# U2af2 Splicing factor U2AF 65 kDa subunit, Mus musculus (entries 1 to 230 of 460)

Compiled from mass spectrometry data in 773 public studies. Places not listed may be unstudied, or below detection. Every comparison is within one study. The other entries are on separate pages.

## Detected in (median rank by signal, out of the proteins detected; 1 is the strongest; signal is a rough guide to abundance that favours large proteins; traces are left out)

pluripotent stem cells: no. 150 of 7000 (1 study)
marginal zone B cells: no. 170 of 4900 (1 study)
splenic marginal zone B cells: no. 170 of 4900 (1 study)
inhibitory forebrain neurons: no. 160 of 3800 (1 study)
activated B cells: no. 250 of 7800 (2 studies, 160 to 340)
hepatoma cells: no. 280 of 8600 (1 study)
preMegE bone marrow progenitors: no. 190 of 4200 (1 study)
preCFU-E bone marrow progenitors: no. 240 of 4400 (1 study)
embryonic cerebral cortex: no. 290 of 6200 (2 studies, 270 to 300)
thymus: no. 360 of 7800 (3 studies, 260 to 710)
blood progenitor cells: no. 390 of 8300 (1 study)
Hoxb8 progenitor cells: no. 300 of 4800 (1 study)
spleen B cells: no. 340 of 5900 (2 studies, 300 to 370)
cardiac outflow tract: no. 350 of 6200 (1 study)
cytotoxic T cells: no. 370 of 6600 (5 studies, 280 to 410)
activated T cells: no. 220 of 2300 (1 study)
activated splenocytes: no. 330 of 5000 (1 study)
round spermatids: no. 380 of 6100 (2 studies, 330 to 430)
neocortex: no. 360 of 5100 (1 study)
Neuro-2a cells: no. 380 of 5200 (4 studies, 220 to 660)
IMG microglial cells: no. 470 of 7700 (2 studies, 460 to 470)
dentate gyrus granule cell layer: no. 330 of 3700 (1 study)
macrophages: no. 400 of 5500 (2 studies, 330 to 460)
CD8+ T cells: no. 430 of 6500 (15 studies, middle half 340 to 620)
B cells: no. 420 of 6000 (3 studies, 280 to 450)
spleen T cells: no. 320 of 3300 (1 study)
embryonic stem cells: no. 390 of 5000 (25 studies, middle half 300 to 520)
gastruloids: no. 400 of 5000 (1 study)
ovary: no. 470 of 6900 (2 studies, 340 to 590)
T cells: no. 410 of 5100 (4 studies, 260 to 870)
MutuDC cells: no. 470 of 6400 (1 study)
spermatocytes: no. 490 of 7000 (1 study)
CD4+ T cells: no. 460 of 6100 (9 studies, middle half 340 to 690)
pre-B cells: no. 330 of 3000 (2 studies, 250 to 410)
lineage-negative bone marrow cells: no. 380 of 4000 (1 study)
AML cells: no. 460 of 5600 (1 study)
microglia: no. 460 of 5600 (10 studies, middle half 340 to 740)
retinal progenitor cells: no. 430 of 4700 (1 study)
mIMCD-3 cells: no. 440 of 5100 (2 studies, 280 to 610)
immortalized bone marrow-derived macrophages: no. 420 of 4400 (5 studies, 320 to 1100)
AML12 cells: no. 400 of 4100 (3 studies, 400 to 490)
neural stem cells: no. 390 of 3600 (4 studies, 180 to 440)
natural killer cells: no. 450 of 4600 (1 study)
spinal cord neural stem cells: no. 490 of 5400 (1 study)
spinal cord stem cell cultures: no. 470 of 4900 (1 study)
anterior presomitic mesoderm: no. 580 of 7500 (1 study)
tenocytes: no. 530 of 6200 (1 study)
somites: no. 590 of 7500 (1 study)
mast cells: no. 550 of 6600 (1 study)
head: no. 530 of 5800 (1 study)
Pfa1 cells: no. 440 of 4100 (1 study)
iKras PDAC cells: no. 500 of 5100 (1 study)
BV-2 cells: no. 550 of 6000 (5 studies, 430 to 980)
hematopoietic progenitor cells: no. 570 of 6600 (1 study)
LM3 cells: no. 540 of 5800 (1 study)
muscle stem cells: no. 540 of 5900 (2 studies, 490 to 600)
primary myoblasts: no. 500 of 5000 (2 studies, 460 to 540)
kidney glomerulus: no. 670 of 8800 (1 study)
spermatogonia: no. 550 of 5900 (2 studies, 330 to 780)
peritoneal macrophages: no. 600 of 6800 (1 study)
Hepa 1-6 cells: no. 570 of 6100 (2 studies, 510 to 630)
CLU177 cells: no. 470 of 4100 (1 study)
neural progenitor cells: no. 350 of 2400 (3 studies, 340 to 610)
Ba/F3 cells: no. 510 of 4900 (3 studies, 360 to 560)
CGR8 cells: no. 570 of 6000 (1 study)
posterior presomitic mesoderm: no. 630 of 7400 (1 study)
cortical neurons (Mus musculus with West Nile virus): no. 520 of 4800 (1 study)
T-cell blasts: no. 480 of 4100 (1 study)
NSC-34 cells: no. 600 of 6300 (1 study)
brainstem: no. 530 of 5000 (2 studies, 75 to 990)
mammary tumor cells: no. 400 of 2800 (2 studies, 340 to 450)
lymph node T cells: no. 640 of 7000 (1 study)
embryo: no. 570 of 5700 (1 study)
γδT17 cells: no. 590 of 6100 (1 study)
bone marrow pro/pre-B cells: no. 490 of 4200 (1 study)
neural retina: no. 600 of 6200 (2 studies, 300 to 910)
rod photoreceptors: no. 250 of 1100 (1 study)
N9 microglia: no. 620 of 6300 (1 study)
pancreatic cancer cells: no. 670 of 7100 (1 study)
RAW264.7 cells: no. 560 of 4900 (5 studies, 380 to 1000)
fibroblasts: no. 640 of 6400 (2 studies, 290 to 990)
forearm bone: no. 640 of 6400 (1 study)
lung tumor: no. 570 of 5000 (2 studies, 440 to 700)
MIN6 cells: no. 620 of 5600 (2 studies, 530 to 710)
splenic CD4+ T cells: no. 340 of 1700 (1 study)
embryonic fibroblasts: no. 580 of 4800 (26 studies, middle half 450 to 750)
LSK hematopoietic stem and progenitor cells: no. 330 of 1500 (1 study)
kidney medullary cells: no. 550 of 4200 (1 study)
C2C12 cells: no. 670 of 6100 (2 studies, 400 to 930)
glomeruli: no. 850 of 9700 (1 study)
forepaw: no. 510 of 3500 (1 study)
Hoxb8-derived neutrophils: no. 540 of 3900 (1 study)
embryo head: no. 740 of 7400 (1 study)
ML-1 cells: no. 740 of 7000 (1 study)
bEnd.3 cells: no. 650 of 5300 (2 studies, 530 to 760)
J774A.1 cells: no. 690 of 5900 (1 study)
sublingual gland: no. 560 of 3900 (1 study)
neuroblastoma tumor: no. 830 of 8200 (2 studies, 240 to 1400)
bone marrow stromal cells: no. 260 of 800 (1 study)
Hoxb8-derived macrophages: no. 600 of 4300 (1 study)
pelvis: no. 720 of 6100 (1 study)
dendritic cells: no. 220 of 560 (1 study)
blood basophils: no. 570 of 3700 (1 study)
cortical neurons: no. 660 of 4900 (9 studies, middle half 540 to 1100)
spleen: no. 740 of 6100 (13 studies, middle half 420 to 1000)
fetal liver HSPCs: no. 580 of 3800 (1 study)
jejunum: no. 700 of 5400 (3 studies, 590 to 700)
splenic red pulp macrophages: no. 770 of 6400 (1 study)
NIH-3T3 cells: no. 620 of 4300 (9 studies, middle half 590 to 690)
glomerular endothelial cells: no. 610 of 4000 (1 study)
MEF cells: no. 690 of 5100 (1 study)
bone marrow inflammatory monocytes: no. 790 of 6700 (1 study)
3T3-L1 adipocytes: no. 530 of 3000 (1 study)
astrocytes: no. 800 of 6800 (2 studies, 720 to 880)
lung neutrophils: no. 620 of 4000 (2 studies, 610 to 620)
leukemia stem cells: no. 760 of 6100 (2 studies, 490 to 1000)
intestinal epithelial cells: no. 830 of 7300 (1 study)
retina: no. 660 of 4400 (13 studies, middle half 600 to 760)
immortalized macrophages: no. 690 of 4900 (1 study)
NCU10K cells: no. 600 of 3600 (1 study)
hippocampal CA pyramidal cell layer: no. 610 of 3800 (1 study)
hippocampal graft (Homo sapiens with Mus musculus): no. 870 of 7600 (1 study)
cultured microglia: no. 840 of 7000 (1 study)
forebrain excitatory neurons: no. 680 of 4700 (1 study)
naive CD8+ T cells: no. 700 of 4700 (2 studies)
pancreatic epithelial cells: no. 750 of 5400 (1 study)
distal colon: no. 800 of 6000 (1 study)
bone marrow monocytes: no. 660 of 4100 (1 study)
hippocampal neurons: no. 890 of 7300 (2 studies, 850 to 920)
RAW264.7 cells (Mus musculus with Streptococcus suis): no. 550 of 2800 (1 study)
MH22a cells: no. 830 of 6300 (1 study)
femur: no. 640 of 3700 (2 studies, 590 to 680)
intestinal organoids: no. 720 of 4600 (3 studies, 520 to 780)
tail tendon: no. 510 of 2300 (1 study)
cerebral microvessels: no. 510 of 2300 (1 study)
bone marrow neutrophils: no. 680 of 4000 (3 studies, 420 to 900)
proximal colon: no. 830 of 5900 (1 study)
pancreatic islets: no. 820 of 5700 (6 studies, 380 to 1300)
LLC cells: no. 810 of 5500 (1 study)
BMA3.1A7 cells: no. 810 of 5500 (1 study)
pericytes: no. 780 of 5000 (1 study)
large intestine: no. 940 of 7300 (1 study)
podocytes: no. 810 of 5500 (2 studies, 750 to 880)
testis: no. 760 of 4800 (10 studies, middle half 640 to 840)
liver endothelial cells: no. 700 of 4100 (1 study)
calvarial osteoblasts: no. 770 of 4800 (1 study)
lung adenocarcinoma cells: no. 830 of 5500 (1 study)
blastocyst: no. 730 of 4300 (4 studies, 390 to 2300)
B16 cells: no. 840 of 5600 (1 study)
heart endothelial cells: no. 320 of 820 (1 study)
paw skin: no. 950 of 6900 (2 studies, 940 to 960)
Th17 cells: no. 770 of 4600 (2 studies, 330 to 1200)
osteoclasts: no. 670 of 3400 (1 study)
KP-1 cells: no. 690 of 3600 (1 study)
B16-F10 cells: no. 1000 of 7400 (1 study)
forebrain: no. 1000 of 7600 (1 study)
naive CD4+ T cells: no. 700 of 3500 (4 studies, 390 to 1300)
cortical cultures (Mus musculus with Human alphaherpesvirus 1): no. 760 of 4100 (1 study)
calvaria: no. 800 of 4600 (1 study)
hepatocellular carcinoma tumor: no. 400 of 1100 (1 study)
cerebellum: no. 810 of 4500 (10 studies, middle half 630 to 1200)
bone marrow: no. 620 of 2600 (5 studies, 360 to 910)
preosteoclasts: no. 900 of 5600 (1 study)
skin fibroblasts: no. 900 of 5400 (1 study)
Pfa1 embryonic fibroblasts: no. 530 of 1900 (1 study)
small cell lung cancer cells: no. 930 of 5700 (1 study)
lung fibroblasts: no. 1000 of 7100 (1 study)
back skin: no. 740 of 3600 (1 study)
mesangial cells: no. 740 of 3500 (1 study)
primary neurons: no. 1200 of 9200 (1 study)
Th2 cells: no. 1100 of 7200 (2 studies, 470 to 1700)
cortical cultures: no. 840 of 4200 (1 study)
liver-recruited macrophages: no. 880 of 4600 (1 study)
colon epithelium (Mus musculus with Citrobacter rodentium): no. 1000 of 6300 (1 study)
KPK cells: no. 790 of 3700 (1 study)
small intestine: no. 1000 of 6000 (2 studies, 920 to 1100)
Hoxb8-FL cells: no. 670 of 2600 (1 study)
lung endothelial cells: no. 400 of 900 (1 study)
cancer-associated fibroblasts: no. 980 of 5500 (1 study)
intestine: no. 1000 of 6000 (4 studies, 680 to 1400)
cortical astrocytes: no. 820 of 3900 (2 studies, 590 to 1100)
liver sinusoidal endothelial cells: no. 1100 of 6500 (1 study)
cortical thymic epithelial cells: no. 730 of 2900 (1 study)
submandibular gland: no. 840 of 3900 (1 study)
brain endothelial cells: no. 830 of 3700 (6 studies, 370 to 1200)
cone photoreceptors: no. 460 of 1100 (1 study)
spinal cord macrophages: no. 1300 of 8400 (1 study)
midbrain: no. 990 of 5100 (1 study)
nucleus pulposus: no. 900 of 4300 (1 study)
C2C12 myotubes: no. 860 of 3700 (4 studies, 470 to 2200)
pancreas: no. 1200 of 7400 (2 studies, 920 to 1500)
pancreatic cancer organoids: no. 1000 of 5100 (1 study)
skeletal muscle endothelial cells: no. 400 of 810 (1 study)
reprogrammed hepatocytes: no. 880 of 3800 (1 study)
ileum: no. 900 of 3800 (2 studies, 730 to 1100)
lymph node fibroblastic reticular cells: no. 770 of 2800 (1 study)
cortical GFP-negative cells: no. 920 of 3900 (2 studies, 690 to 1200)
granulosa cells: no. 830 of 3200 (1 study)
E0771 cells: no. 1100 of 6000 (1 study)
lung: no. 1100 of 5700 (19 studies, middle half 780 to 1500)
hepatocytes: no. 1000 of 4900 (4 studies, 560 to 2200)
cecum: no. 970 of 4200 (1 study)
cecal submucosal edema: no. 690 of 2100 (1 study)
colon: no. 890 of 3400 (11 studies, middle half 830 to 1100)
cortical projection neurons: no. 580 of 1400 (1 study)
CT26 cells: no. 720 of 2100 (1 study)
TtT/GF cells: no. 700 of 2000 (1 study)
muscle satellite cells: no. 820 of 2700 (1 study)
olfactory bulb: no. 950 of 3600 (3 studies, 670 to 1500)
cornea: no. 470 of 880 (1 study)
cochlea: no. 620 of 1500 (1 study)
MPC3 cells: no. 820 of 2500 (1 study)
colon epithelial cells: no. 1100 of 4700 (5 studies, 540 to 1600)
stomach: no. 1400 of 7700 (3 studies, 1000 to 1500)
peritoneal exudate cells: no. 1100 of 4700 (1 study)
gastric epithelial cells: no. 1100 of 4400 (1 study)
glomerulus: no. 1100 of 4200 (5 studies, 620 to 1800)
alveolar macrophages: no. 1100 of 4000 (1 study)
GT1-7 cells: no. 1000 of 3700 (1 study)
bone marrow-derived macrophages: no. 1000 of 3600 (13 studies, middle half 760 to 1200)
cornea (Mus musculus with Homo sapiens): no. 500 of 830 (1 study)
blood myeloid cells: no. 1400 of 6000 (1 study)
kidney: no. 1300 of 5200 (21 studies, middle half 1000 to 1700)
cerebral cortex: no. 1300 of 5000 (13 studies, middle half 1000 to 1700)
small intestine epithelium: no. 1200 of 4200 (2 studies, 730 to 1600)
gonadal white adipocytes: no. 1600 of 7600 (1 study)
Renca cells: no. 560 of 920 (1 study)
skin: no. 950 of 2600 (4 studies, 770 to 1100)
circle of Willis: no. 1200 of 4000 (1 study)
Y1 cells: no. 1100 of 3400 (1 study)